SDC Serine decarboxylase in Arabidopsis thaliana

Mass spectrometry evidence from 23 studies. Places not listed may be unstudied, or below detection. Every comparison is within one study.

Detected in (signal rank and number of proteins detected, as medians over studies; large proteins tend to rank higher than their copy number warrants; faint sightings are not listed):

- cell suspension culture	#1200 of 4800 (1 study)
- whole plant	#2000 of 4900 (3 studies, 1700 to 4900)
- seedling	#2000 of 4800 (6 studies, 1700 to 4300)
- cultured cells	#1700 of 3500 (1 study)
- mature pollen	#2100 of 3700 (1 study)
- rosette	#2400 of 4600 (2 studies, 1700 to 3100)
- root	#3200 of 5700 (4 studies, 2100 to 3900)

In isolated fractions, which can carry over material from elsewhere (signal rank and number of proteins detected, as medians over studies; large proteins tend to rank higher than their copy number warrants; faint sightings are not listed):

- cultured cells, clathrin-coated vesicles	#900 of 3400 (1 study)
- cell suspension culture, soluble fraction	#1300 of 6000 (1 study)

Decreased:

- leaves of 28-day-old Arabidopsis thaliana plants; pNHP1 line vs wild type: quantified only in Wild type (n=3)
- leaves of 28-day-old Arabidopsis thaliana plants; pNHP2 line vs wild type: quantified only in Wild type (n=3)
- whole seedlings of Arabidopsis thaliana Col-0 grown 3 days in the dark; 24 h white light vs 0 h (etiolated): 3.4x (n=3)
- 15-day-old Arabidopsis thaliana Col-0 seedlings grown on MS agar with 1% sucrose; cycloheximide (24 h) vs no cycloheximide (24 h), wild type: 2.3x (n=5)
- Arabidopsis thaliana Col-0 plants; carbon starvation vs control with carbon: 29x (n=4)
- Arabidopsis thaliana plants; carbon starvation vs control with carbon, in atg5 knockout: 110x (n=4)
- Arabidopsis thaliana plants; nitrogen starvation vs control with nitrogen, in atg5 knockout: 2.2x (n=4)
- Arabidopsis thaliana plants; carbon starvation vs control with carbon, in atg7 knockout: 27x (n=4); this study has 3 more such comparisons

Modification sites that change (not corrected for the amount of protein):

- S7 and/or T10 phosphorylation (Q9MA74): Arabidopsis thaliana suspension cell cultures; phosphate vs phosphate-starved: quantified only in phosphate (n=4)